3-Methyloxindole

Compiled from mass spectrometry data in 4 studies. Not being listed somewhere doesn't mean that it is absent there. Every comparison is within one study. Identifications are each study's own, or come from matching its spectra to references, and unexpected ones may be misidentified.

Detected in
- urine (Homo sapiens)	2 studies
- blood serum (Homo sapiens)	1 study
- feces (Mus musculus)	1 study

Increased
- conventionally raised vs germ-free [feces of adult male C57BL/6J mice]: 66× (n=9)
- 2 weeks before death vs more than 12 weeks before death [urine of patients with lung cancer]: 1.9× (n=18)